## Aifm1 – Apoptosis-inducing factor 1, mitochondrial, Mus musculus (entries 1 to 256 of 513)

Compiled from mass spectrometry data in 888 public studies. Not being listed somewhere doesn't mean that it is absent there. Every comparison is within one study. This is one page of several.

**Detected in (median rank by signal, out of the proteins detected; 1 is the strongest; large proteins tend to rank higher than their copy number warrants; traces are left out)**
- Y1 cells | #40 of 3400 (1 study)
- hepatoma cells | #86 of 8600 (1 study)
- KP-1 cells | #84 of 3600 (1 study)
- gastric epithelial cells | #120 of 4400 (1 study)
- colon epithelium (Mus musculus with Citrobacter rodentium) | #190 of 6300 (1 study)
- KPK cells | #140 of 3700 (1 study)
- mini-oocytes | #220 of 6000 (1 study)
- brown adipose tissue | #180 of 3800 (12 studies, middle half 160 to 240)
- spermatogonia | #240 of 5900 (2 studies, 140 to 330)
- kidney | #210 of 4600 (27 studies, middle half 130 to 270)
- heart infarct border zone | #180 of 2900 (1 study)
- diaphragm | #260 of 6100 (1 study)
- left ventricle | #230 of 4700 (6 studies, 150 to 380)
- adipose tissue | #280 of 6500 (1 study)
- colon epithelial cells | #240 of 4700 (5 studies, 170 to 590)
- left atrium | #260 of 5300 (2 studies, 200 to 320)
- right atrium | #270 of 5500 (2 studies, 210 to 330)
- heart left ventricle | #180 of 2500 (8 studies, middle half 160 to 200)
- late 1-cell embryo | #270 of 5200 (2 studies, 240 to 310)
- full-grown oocytes | #220 of 3200 (2 studies, 200 to 240)
- right ventricle | #270 of 4800 (4 studies, 160 to 360)
- heart | #240 of 3300 (39 studies, middle half 200 to 290)
- hepatocytes | #240 of 3600 (6 studies, 220 to 1100)
- distal colon | #320 of 6000 (1 study)
- proximal colon | #320 of 5900 (1 study)
- kidney tubules | #330 of 6100 (2 studies, 260 to 400)
- MII oocytes | #260 of 3800 (4 studies, 210 to 380)
- cardiomyocytes | #170 of 1600 (4 studies, 150 to 240)
- forebrain | #380 of 7600 (1 study)
- IMG microglial cells | #380 of 7700 (2 studies, 330 to 440)
- germinal vesicle oocytes | #270 of 3800 (2 studies, 260 to 280)
- spermatocytes | #370 of 7000 (1 study)
- oocytes | #200 of 2000 (8 studies, middle half 160 to 280)
- liver | #300 of 4500 (97 studies, middle half 210 to 390)
- reprogrammed hepatocytes | #280 of 3800 (1 study)
- stomach | #400 of 7700 (3 studies, 350 to 1200)
- late 2-cell embryo | #340 of 5200 (2 studies, 290 to 390)
- intestinal epithelial cells | #420 of 7300 (1 study)
- kidney (Mus musculus with Mouse kidney parvovirus) | #230 of 2100 (1 study)
- blood myeloid cells | #390 of 6000 (1 study)
- muscle | #310 of 3500 (3 studies, 220 to 400)
- small intestine epithelium | #340 of 4200 (2 studies, 220 to 470)
- kidney cortex | #220 of 1700 (2 studies, 180 to 260)
- LM3 cells | #410 of 5800 (1 study)
- submandibular gland | #340 of 3900 (1 study)
- pluripotent stem cells | #480 of 7000 (1 study)
- CGR8 cells | #450 of 6000 (1 study)
- gonadal adipose tissue | #470 of 6400 (1 study)
- ovary | #500 of 6900 (2 studies, 480 to 520)
- large intestine | #530 of 7300 (1 study)
- 1-cell embryo | #280 of 2000 (2 studies, 240 to 310)
- cancer-associated fibroblasts | #470 of 5500 (1 study)
- lung fibroblasts | #540 of 7100 (1 study)
- colon absorptive progenitor cells | #260 of 1600 (1 study)
- Purkinje cells | #340 of 2600 (1 study)
- muscle-tendon junction | #380 of 3400 (1 study)
- colon enterocytes | #260 of 1500 (1 study)
- brain endothelial cells | #440 of 4300 (5 studies, 260 to 660)
- metaphase II oocytes | #280 of 1600 (1 study)
- pancreatic cancer cells | #580 of 7100 (1 study)
- intestinal crypts | #430 of 3800 (2 studies, 260 to 600)
- pulmonary artery smooth muscle cells | #330 of 2200 (1 study)
- iKras PDAC cells | #520 of 5100 (1 study)
- glomeruli | #720 of 9700 (1 study)
- Hepa 1-6 cells | #570 of 6100 (2 studies, 500 to 650)
- glomerulus | #480 of 4200 (5 studies, 330 to 650)
- bone marrow-derived dendritic cells (Mus musculus with Murine coronavirus) | #370 of 2600 (1 study)
- colon crypt stem cells | #290 of 1600 (1 study)
- alveolar type 2 cells | #450 of 3700 (1 study)
- triceps brachii muscle | #330 of 2000 (1 study)
- soleus muscle | #440 of 3500 (8 studies, middle half 350 to 530)
- lymph node fibroblastic reticular cells | #390 of 2800 (1 study)
- EpH4 cells | #320 of 1800 (1 study)
- epididymal white adipose tissue | #520 of 4800 (5 studies, 220 to 1800)
- skeletal muscle | #430 of 3300 (15 studies, middle half 370 to 600)
- fibroblasts | #610 of 6400 (2 studies, 580 to 640)
- E0771 cells | #600 of 6000 (1 study)
- intestinal organoids | #520 of 4600 (3 studies, 430 to 550)
- Paneth cells (Mus musculus with Salmonella enterica) | #530 of 4600 (1 study)
- primary hepatocytes | #550 of 4900 (2 studies, 370 to 740)
- 4-cell embryo | #330 of 1700 (4 studies, 190 to 480)
- Hoxb8 progenitor cells | #550 of 4800 (1 study)
- kidney medullary cells | #520 of 4200 (1 study)
- MH22a cells | #640 of 6300 (1 study)
- lacrimal gland | #310 of 1500 (1 study)
- 8-cell embryo | #360 of 1900 (4 studies, 180 to 460)
- tibialis anterior muscle | #360 of 1900 (4 studies, 160 to 500)
- 2-cell embryo | #360 of 1800 (2 studies, 310 to 400)
- gonadal white adipocytes | #720 of 7600 (1 study)
- GT1-7 cells | #510 of 3700 (1 study)
- thoracic aorta | #550 of 4400 (2 studies, 460 to 650)
- spleen B cells | #650 of 5900 (2 studies, 600 to 700)
- MEF cells | #600 of 5100 (1 study)
- blood progenitor cells | #770 of 8300 (1 study)
- colon secretory progenitor cells | #290 of 1100 (1 study)
- B16-F10 cells | #740 of 7400 (1 study)
- sublingual gland | #540 of 3900 (1 study)
- granulosa cells | #490 of 3200 (1 study)
- LLC cells | #640 of 5500 (1 study)
- hematopoietic stem cells | #610 of 4900 (2 studies, 390 to 820)
- Paneth cells | #600 of 4600 (1 study)
- extensor digitorum longus muscle | #510 of 3400 (2 studies, 310 to 720)
- bEnd.3 cells | #650 of 5300 (2 studies, 510 to 780)
- RAW264.7 cells (Mus musculus with Streptococcus suis) | #470 of 2800 (1 study)
- bone marrow-derived dendritic cells | #480 of 2900 (2 studies, 340 to 620)
- blood basophils | #540 of 3700 (1 study)
- morula | #450 of 2400 (4 studies, 170 to 1200)
- NCU10K cells | #550 of 3600 (1 study)
- podocytes | #680 of 5500 (2 studies, 610 to 750)
- astrocytes | #770 of 6800 (2 studies, 730 to 800)
- primary myoblasts | #660 of 5000 (2 studies, 470 to 850)
- oocytes and preimplantation embryos | #480 of 2600 (1 study)
- cardiac outflow tract | #740 of 6200 (1 study)
- N9 microglia | #750 of 6300 (1 study)
- ML-1 cells | #800 of 7000 (1 study)
- Th17 cells | #650 of 4600 (2 studies, 540 to 760)
- abscess interface (Mus musculus with Staphylococcus aureus) | #460 of 2200 (1 study)
- blastocyst | #640 of 4300 (4 studies, 460 to 1000)
- alveolar macrophages | #620 of 4000 (1 study)
- gastrocnemius muscle | #540 of 3100 (6 studies, 390 to 800)
- cortical cultures (Mus musculus with Human alphaherpesvirus 1) | #630 of 4100 (1 study)
- olfactory bulb | #590 of 3600 (3 studies, 460 to 810)
- aortic root | #490 of 2400 (1 study)
- osteoclasts | #580 of 3400 (1 study)
- colon tuft cells | #290 of 830 (1 study)
- small cell lung cancer cells | #750 of 5700 (1 study)
- Ba/F3 cells | #700 of 4900 (3 studies, 480 to 730)
- mixed forebrain culture | #580 of 3300 (1 study)
- lung tumor-derived cells | #430 of 1800 (1 study)
- skeletal muscle fibers | #410 of 1700 (2 studies, 180 to 640)
- pancreas | #700 of 4800 (4 studies, 360 to 1000)
- colon | #580 of 3300 (12 studies, middle half 470 to 690)
- embryo | #740 of 5400 (2 studies, 230 to 1300)
- activated B cells | #890 of 7800 (2 studies, 760 to 1000)
- immortalized bone marrow-derived macrophages | #670 of 4400 (5 studies, 600 to 2200)
- cecum | #660 of 4200 (1 study)
- liver-recruited macrophages | #690 of 4600 (1 study)
- Hoxb8-derived neutrophils | #640 of 3900 (1 study)
- B16 cells | #770 of 5600 (1 study)
- intestinal villus | #330 of 1000 (1 study)
- testis | #770 of 5500 (8 studies, middle half 650 to 1000)
- AML12 cells | #660 of 4100 (3 studies, 580 to 710)
- dentate gyrus | #640 of 3800 (2 studies, 330 to 960)
- splenic red pulp macrophages | #840 of 6400 (1 study)
- J774A.1 cells | #810 of 5900 (1 study)
- jejunum | #710 of 4500 (4 studies, 550 to 1300)
- glomerular endothelial cells | #680 of 4000 (1 study)
- liver sinusoidal endothelial cells | #860 of 6500 (1 study)
- cultured hippocampal neurons | #710 of 4400 (1 study)
- immortalized macrophages | #630 of 3400 (2 studies, 430 to 820)
- BMA3.1A7 cells | #800 of 5500 (1 study)
- sperm | #700 of 4200 (3 studies, 560 to 1800)
- cortical cultures | #700 of 4200 (1 study)
- RAW264.7 cells | #750 of 4900 (5 studies, 560 to 1200)
- B cells | #840 of 6000 (3 studies, 660 to 1200)
- ileum | #670 of 3800 (2 studies, 480 to 860)
- lineage-negative bone marrow cells | #680 of 4000 (1 study)
- prefrontal cortex | #810 of 5600 (4 studies, 560 to 1100)
- MPC3 cells | #560 of 2500 (1 study)
- preCFU-E bone marrow progenitors | #740 of 4400 (1 study)
- mesangial cells | #660 of 3500 (1 study)
- embryo head | #960 of 7400 (1 study)
- flexor digitorum brevis muscle | #460 of 1700 (1 study)
- embryonic fibroblasts | #780 of 4800 (26 studies, middle half 620 to 1000)
- BV-2 cells | #880 of 6000 (5 studies, 580 to 1100)
- intestine | #880 of 6000 (4 studies, 450 to 2100)
- visceral adipose tissue | #900 of 6300 (2 studies, 730 to 1100)
- MutuDC cells | #930 of 6400 (1 study)
- neural retina | #920 of 6200 (2 studies, 600 to 1200)
- spinal cord macrophages | #1100 of 8400 (1 study)
- peritoneal macrophages | #970 of 6800 (1 study)
- spleen | #950 of 6600 (11 studies, middle half 770 to 1200)
- mIMCD-3 cells | #840 of 5100 (2 studies, 820 to 860)
- lung | #840 of 5000 (21 studies, middle half 740 to 990)
- lung adenocarcinoma cells | #880 of 5500 (1 study)
- neuroblastoma tumor | #1100 of 8200 (2 studies, 940 to 1200)
- gastruloids | #850 of 5000 (1 study)
- cerebellum | #810 of 4500 (10 studies, middle half 700 to 940)
- quadriceps muscle | #670 of 3100 (3 studies, 370 to 820)
- rectus femoris muscle | #630 of 2700 (1 study)
- fetal liver HSPCs | #750 of 3800 (1 study)
- small intestine | #880 of 5200 (3 studies, 460 to 1000)
- intestinal crypt (Paneth cell-enriched) | #380 of 1000 (1 study)
- circle of Willis | #770 of 4000 (1 study)
- embryonic cerebral cortex | #960 of 6200 (2 studies, 880 to 1000)
- subcutaneous adipose tissue | #960 of 6200 (2 studies, 710 to 1200)
- skin fibroblasts | #900 of 5400 (1 study)
- PMJ2-R cells | #240 of 370 (1 study)
- CLU177 cells | #790 of 4100 (1 study)
- subcutaneous white adipose tissue | #970 of 6100 (3 studies, 510 to 1400)
- tenocytes | #990 of 6200 (1 study)
- colonic mucus | #490 of 1500 (1 study)
- anterior presomitic mesoderm | #1100 of 7500 (1 study)
- embryonic stem cells | #890 of 4900 (26 studies, middle half 740 to 1000)
- somites | #1100 of 7500 (1 study)
- thalamus | #920 of 5200 (2 studies, 910 to 940)
- liver endothelial cells | #830 of 4100 (1 study)
- ear dermis | #580 of 2000 (1 study)
- lymph node T cells | #1100 of 7000 (1 study)
- back skin dermis | #570 of 1900 (1 study)
- Hoxb8-derived macrophages | #950 of 5100 (2 studies, 880 to 1000)
- peritoneal mast cells | #910 of 4700 (1 study)
- Pfa1 cells | #850 of 4100 (1 study)
- aorta | #810 of 3600 (5 studies, 610 to 860)
- Pfa1 embryonic fibroblasts | #590 of 1900 (1 study)
- striatum | #980 of 5200 (8 studies, middle half 880 to 1100)
- type II pneumocytes | #550 of 1600 (1 study)
- dorsal root ganglion | #1200 of 7900 (3 studies, 590 to 1200)
- tendon | #740 of 3000 (2 studies, 440 to 1000)
- hematopoietic progenitor cells | #1100 of 6600 (1 study)
- C2C12 cells | #1100 of 6100 (2 studies, 960 to 1200)
- posterior presomitic mesoderm | #1200 of 7400 (1 study)
- frontal cortex | #900 of 4200 (3 studies, 510 to 970)
- induced regulatory T cells | #850 of 3800 (1 study)
- muscle stem cells | #1100 of 5900 (2 studies, 910 to 1200)
- cerebral microvessels | #660 of 2300 (1 study)
- thymus | #1200 of 7800 (3 studies, 540 to 1200)
- marginal zone B cells | #970 of 4900 (1 study)
- splenic marginal zone B cells | #980 of 4900 (1 study)
- spinal cord stem cell cultures | #980 of 4900 (1 study)
- trachea | #500 of 1300 (1 study)
- kidney glomerulus | #1300 of 8800 (1 study)
- C2C12 myotubes | #860 of 3700 (4 studies, 420 to 1100)
- natural killer cells | #980 of 4600 (1 study)
- T cells | #1000 of 5100 (4 studies, 760 to 1700)
- macrophages | #1100 of 5500 (2 studies, 700 to 1400)
- muscle satellite cells | #750 of 2700 (1 study)
- kidney abscess (Mus musculus with Staphylococcus aureus) | #660 of 2100 (1 study)
- cecal submucosal edema | #660 of 2100 (1 study)
- CD4+ T cells | #1200 of 6600 (8 studies, middle half 1000 to 1300)
- brain | #980 of 4400 (43 studies, middle half 850 to 1400)
- naive CD8+ T cells | #1000 of 4700 (2 studies, 970 to 1100)
- preosteoclasts | #1100 of 5600 (1 study)
- retinal progenitor cells | #1000 of 4700 (1 study)
- intestinal smooth muscle | #460 of 960 (1 study)
- naive CD4+ T cells | #930 of 3800 (3 studies, 730 to 1500)
- calvaria | #1000 of 4600 (1 study)
- cytotoxic T cells | #1200 of 6600 (5 studies, 1000 to 1500)
- bone marrow monocytes | #960 of 4100 (1 study)
- CD8+ T cells | #1200 of 6500 (15 studies, middle half 1000 to 1300)
- AML cells | #1100 of 5600 (1 study)
- pelvis | #1200 of 6100 (1 study)
- pancreatic epithelial cells | #1100 of 5400 (1 study)
- microglia | #1100 of 5200 (9 studies, middle half 570 to 1600)
- preMegE bone marrow progenitors | #990 of 4200 (1 study)
- peritoneal exudate cells | #1100 of 4700 (1 study)
- neural stem cells | #920 of 3600 (4 studies, 390 to 1700)
- bone marrow-derived macrophages | #930 of 3600 (13 studies, middle half 860 to 1200)
- bone marrow | #1000 of 4400 (4 studies, 800 to 1800)
- forearm bone | #1300 of 6400 (1 study)
- hippocampus | #1000 of 4200 (43 studies, middle half 860 to 1200)
- leukemia stem cells | #1200 of 6100 (2 studies)
- NIH-3T3 cells | #1100 of 4600 (8 studies, middle half 770 to 1100)
- lung neutrophils | #1000 of 4000 (2 studies, 910 to 1100)
- spinal cord neural stem cells | #1200 of 5400 (1 study)
- femur | #1300 of 6200 (1 study)